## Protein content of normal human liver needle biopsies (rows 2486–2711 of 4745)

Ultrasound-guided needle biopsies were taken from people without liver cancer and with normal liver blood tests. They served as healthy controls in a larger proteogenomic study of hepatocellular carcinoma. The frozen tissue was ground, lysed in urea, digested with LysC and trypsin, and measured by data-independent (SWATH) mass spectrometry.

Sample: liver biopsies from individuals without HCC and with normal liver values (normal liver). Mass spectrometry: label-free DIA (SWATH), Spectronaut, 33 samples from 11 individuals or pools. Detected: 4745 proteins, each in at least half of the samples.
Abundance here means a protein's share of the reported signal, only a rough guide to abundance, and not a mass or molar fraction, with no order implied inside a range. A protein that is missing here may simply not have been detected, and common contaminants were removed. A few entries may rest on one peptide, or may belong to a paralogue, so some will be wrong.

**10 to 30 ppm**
- AASDH, Beta-alanine-activating enzyme
- ABCC3, ATP-binding cassette sub-family C member 3
- ABCF1, ATP-binding cassette sub-family F member 1
- ACMSD, 2-amino-3-carboxymuconate-6-semialdehyde decarboxylase
- ACOT12, Acetyl-coenzyme A thioesterase
- ACOT2, Acyl-coenzyme A thioesterase 2, mitochondrial
- ACSF3, Malonate--CoA ligase ACSF3, mitochondrial
- ACTR1B, Beta-centractin
- AFDN, Afadin
- AGPAT5, 1-acyl-sn-glycerol-3-phosphate acyltransferase epsilon
- AGPS, Alkyldihydroxyacetonephosphate synthase, peroxisomal
- AHCYL2, Adenosylhomocysteinase 3
- AKAP11, A-kinase anchor protein 11
- ANKFY1, Rabankyrin-5
- AP1M1, AP-1 complex subunit mu-1
- AP1S1, AP-1 complex subunit sigma-1A
- ARFGAP1, ADP-ribosylation factor GTPase-activating protein 1
- ARL1, ADP-ribosylation factor-like protein 1
- ARL8B, ADP-ribosylation factor-like protein 8B
- ARPP19, cAMP-regulated phosphoprotein 19
- ARSA, Arylsulfatase A
- ATP6V1F, V-type proton ATPase subunit F
- ATXN2L, Ataxin-2-like protein
- AUP1, Lipid droplet-regulating VLDL assembly factor AUP1
- BABAM2, BRISC and BRCA1-A complex member 2
- BACC1, BPTF-associated chromatin complex component 1
- BLVRA, Biliverdin reductase A
- BST2, Bone marrow stromal antigen 2
- CADM1, Cell adhesion molecule 1
- CASP3, Caspase-3
- CCDC124, Coiled-coil domain-containing protein 124
- CD36, Platelet glycoprotein 4
- CD5L, CD5 antigen-like
- CDK16, Cyclin-dependent kinase 16
- CDK5RAP3, CDK5 regulatory subunit-associated protein 3
- CHID1, Chitinase domain-containing protein 1
- CHTOP, Chromatin target of PRMT1 protein
- CLMN, Calmin
- CLPTM1, Putative lipid scramblase CLPTM1
- CLPX, ATP-dependent clpX-like chaperone, mitochondrial
- COA3, Cytochrome c oxidase assembly factor 3 homolog, mitochondrial
- COL16A1, Collagen alpha-1(XVI) chain
- COMMD10, COMM domain-containing protein 10
- COQ6, Ubiquinone biosynthesis monooxygenase COQ6, mitochondrial
- CRKL, Crk-like protein
- CSNK2B, Casein kinase II subunit beta
- DCTN1, Dynactin subunit 1
- DDX39A, ATP-dependent RNA helicase DDX39A
- DEF6, Differentially expressed in FDCP 6 homolog
- DENND5B, DENN domain-containing protein 5B
- DHFR, Dihydrofolate reductase
- DHRS2, Dehydrogenase/reductase SDR family member 2, mitochondrial
- DHX15, ATP-dependent RNA helicase DHX15
- DMAC1, Distal membrane-arm assembly complex protein 1
- DNM1L, Dynamin-1-like protein
- DTYMK, Thymidylate kinase
- DYSF, Dysferlin
- EEF1E1, Eukaryotic translation elongation factor 1 epsilon-1
- EIF2B4, Translation initiation factor eIF2B subunit delta
- EIF4EBP1, Eukaryotic translation initiation factor 4E-binding protein 1
- EMC1, ER membrane protein complex subunit 1
- ENDOG, Endonuclease G, mitochondrial
- ENPEP, Glutamyl aminopeptidase
- ESPN, Espin
- ESRP2, Epithelial splicing regulatory protein 2
- ETF1, Eukaryotic peptide chain release factor subunit 1
- ETFRF1, Electron transfer flavoprotein regulatory factor 1
- EXOC3L4, Exocyst complex component 3-like protein 4
- FAM114A1, Protein NOXP20
- FAM151A, Protein FAM151A
- FAM8A1, Protein FAM8A1
- FLII, Protein flightless-1 homolog
- FNDC3A, Fibronectin type-III domain-containing protein 3A
- FUBP3, Far upstream element-binding protein 3
- GALNT2, Polypeptide N-acetylgalactosaminyltransferase 2
- GIMAP4, GTPase IMAP family member 4
- GIPC2, PDZ domain-containing protein GIPC2
- GM2A, Ganglioside GM2 activator
- GMFB, Glia maturation factor beta
- GNG10, Guanine nucleotide-binding protein G(I)/G(S)/G(O) subunit gamma-10
- GTF2I, General transcription factor II-I
- HAUS3, HAUS augmin-like complex subunit 3
- HLA-DRA, HLA class II histocompatibility antigen, DR alpha chain
- HMGN3, High mobility group nucleosome-binding domain-containing protein 3
- HPCAL1, Hippocalcin-like protein 1
- HS1BP3, HCLS1-binding protein 3
- HYI, Putative hydroxypyruvate isomerase
- HYPK, Huntingtin-interacting protein K
- ICAM1, Intercellular adhesion molecule 1
- IER3IP1, Immediate early response 3-interacting protein 1
- IGHV3-7, Immunoglobulin heavy variable 3-7
- IGHV3-9, Immunoglobulin heavy variable 3-9
- IMPA1, Inositol monophosphatase 1
- IPO5, Importin-5
- IQGAP1, Ras GTPase-activating-like protein IQGAP1
- ISG15, Ubiquitin-like protein ISG15
- KANK2, KN motif and ankyrin repeat domain-containing protein 2
- KDSR, 3-ketodihydrosphingosine reductase
- KRAS, GTPase KRas
- KYAT3, Kynurenine--oxoglutarate transaminase 3
- LRRC57, Leucine-rich repeat-containing protein 57
- LUC7L2, Putative RNA-binding protein Luc7-like 2
- LYVE1, Lymphatic vessel endothelial hyaluronic acid receptor 1
- M6PR, Cation-dependent mannose-6-phosphate receptor
- MACO1, Macoilin
- MAP2K2, Dual specificity mitogen-activated protein kinase kinase 2
- MAP2K3, Dual specificity mitogen-activated protein kinase kinase 3
- MAP3K2, Mitogen-activated protein kinase kinase kinase 2
- MAPK3, Mitogen-activated protein kinase 3
- MARS1, Methionine--tRNA ligase, cytoplasmic
- ME1, NADP-dependent malic enzyme
- MPP1, 55 kDa erythrocyte membrane protein
- MRC1, Macrophage mannose receptor 1
- MRPL46, Large ribosomal subunit protein mL46
- MRPL50, Large ribosomal subunit protein mL50
- MRPS14, Small ribosomal subunit protein uS14m
- MRPS18B, Small ribosomal subunit protein mS40
- MTX1, Metaxin-1
- MVP, Major vault protein
- MYO1D, Unconventional myosin-Id
- NARS1, Asparagine--tRNA ligase, cytoplasmic
- NCLN, BOS complex subunit NCLN
- NECAP2, Adaptin ear-binding coat-associated protein 2
- NEK9, Serine/threonine-protein kinase Nek9
- NHLRC2, NHL repeat-containing protein 2
- NIF3L1, NIF3-like protein 1
- NMRAL1, NmrA-like family domain-containing protein 1
- NOMO1, BOS complex subunit NOMO1
- NPLOC4, Nuclear protein localization protein 4 homolog
- NPTN, Neuroplastin
- NT5E, 5'-nucleotidase
- NUBPL, Iron-sulfur cluster transfer protein NUBPL
- NUDT3, Diphosphoinositol polyphosphate phosphohydrolase 1
- ORMDL3, ORM1-like protein 3
- OS9, Protein OS-9
- OSGEP, tRNA N6-adenosine threonylcarbamoyltransferase
- OSTF1, Osteoclast-stimulating factor 1
- PAK2, Serine/threonine-protein kinase PAK 2
- PATL1, Protein PAT1 homolog 1
- PCNP, PEST proteolytic signal-containing nuclear protein
- PCYT1A, Choline-phosphate cytidylyltransferase A
- PDCD10, Programmed cell death protein 10
- PDCD4, Programmed cell death protein 4
- PDF, Peptide deformylase, mitochondrial
- PFDN4, Prefoldin subunit 4
- PITHD1, PITH domain-containing protein 1
- PLPP3, Phospholipid phosphatase 3
- PNKD, Probable thioesterase PNKD
- PPIL1, Peptidyl-prolyl cis-trans isomerase-like 1
- PPP1CC, Serine/threonine-protein phosphatase PP1-gamma catalytic subunit
- PPP5C, Serine/threonine-protein phosphatase 5
- PPP6R2, Serine/threonine-protein phosphatase 6 regulatory subunit 2
- PRMT5, Protein arginine N-methyltransferase 5
- PSMD14, 26S proteasome non-ATPase regulatory subunit 14
- QNG1, Queuosine 5'-phosphate N-glycosylase/hydrolase
- QTRT1, Queuine tRNA-ribosyltransferase catalytic subunit 1
- RAB32, Ras-related protein Rab-32
- RABGAP1, Rab GTPase-activating protein 1
- RABGGTA, Geranylgeranyl transferase type-2 subunit alpha
- RBM47, RNA-binding protein 47
- RENBP, N-acylglucosamine 2-epimerase
- RNF126, E3 ubiquitin-protein ligase RNF126
- ROMO1, Reactive oxygen species modulator 1
- RPLP0P6, Putative ribosomal protein uL10-like
- RPRD1B, Regulation of nuclear pre-mRNA domain-containing protein 1B
- SAA4, Serum amyloid A-4 protein
- SAFB, Scaffold attachment factor B1
- SEC23IP, SEC23-interacting protein
- SEPTIN6, Septin-6
- SF3A1, Splicing factor 3A subunit 1
- SF3B1, Splicing factor 3B subunit 1
- SF3B6, Splicing factor 3B subunit 6
- SIGMAR1, Sigma non-opioid intracellular receptor 1
- SIRT3, NAD-dependent protein deacetylase sirtuin-3, mitochondrial
- SLC22A7, Solute carrier family 22 member 7
- SLC25A22, Mitochondrial glutamate carrier 1
- SLC25A42, Mitochondrial coenzyme A transporter SLC25A42
- SLC25A46, Mitochondrial outer membrane protein SLC25A46
- SLC6A12, Sodium- and chloride-dependent betaine transporter
- SMAP2, Stromal membrane-associated protein 2
- SMC1A, Structural maintenance of chromosomes protein 1A
- SMU1, WD40 repeat-containing protein SMU1
- SNTB2, Beta-2-syntrophin
- SNX12, Sorting nexin-12
- SPAG9, C-Jun-amino-terminal kinase-interacting protein 4
- SRP19, Signal recognition particle 19 kDa protein
- SRRM2, Serine/arginine repetitive matrix protein 2
- SRRT, Serrate RNA effector molecule homolog
- SRSF4, Serine/arginine-rich splicing factor 4
- STAU1, Double-stranded RNA-binding protein Staufen homolog 1
- STXBP3, Syntaxin-binding protein 3
- SYAP1, Synapse-associated protein 1
- SYNE2, Nesprin-2
- TACC2, Transforming acidic coiled-coil-containing protein 2
- TBCB, Tubulin-folding cofactor B
- TCEA3, Transcription elongation factor A protein 3
- TEX264, Testis-expressed protein 264
- TFR2, Transferrin receptor protein 2
- TIMM50, Mitochondrial import inner membrane translocase subunit TIM50
- TINAGL1, Tubulointerstitial nephritis antigen-like
- TJP1, Tight junction protein 1
- TK2, Thymidine kinase 2, mitochondrial
- TMED7, Transmembrane emp24 domain-containing protein 7
- TNC, Tenascin
- TNS3, Tensin-3
- TOR1AIP2, Torsin-1A-interacting protein 2
- TPR, Nucleoprotein TPR
- TRAM1, Translocating chain-associated membrane protein 1
- TRAPPC3, Trafficking protein particle complex subunit 3
- TRAPPC4, Trafficking protein particle complex subunit 4
- UBA3, NEDD8-activating enzyme E1 catalytic subunit
- UBA6, Ubiquitin-like modifier-activating enzyme 6
- UBE2L6, Ubiquitin/ISG15-conjugating enzyme E2 L6
- UBL4A, Ubiquitin-like protein 4A
- UMPS, Uridine 5'-monophosphate synthase
- UQCR10, Cytochrome b-c1 complex subunit 9
- USP7, Ubiquitin carboxyl-terminal hydrolase 7
- USP9X, Ubiquitin carboxyl-terminal hydrolase 9X
- VASP, Vasodilator-stimulated phosphoprotein
- VPS25, Vacuolar protein-sorting-associated protein 25
- WDR6, tRNA (34-2'-O)-methyltransferase regulator WDR6
- WDR75, WD repeat-containing protein 75
- XPNPEP3, Xaa-Pro aminopeptidase 3
- XRN2, 5'-3' exoribonuclease 2
- YJU2B, Probable splicing factor YJU2B
- ZC3HAV1, Zinc finger CCCH-type antiviral protein 1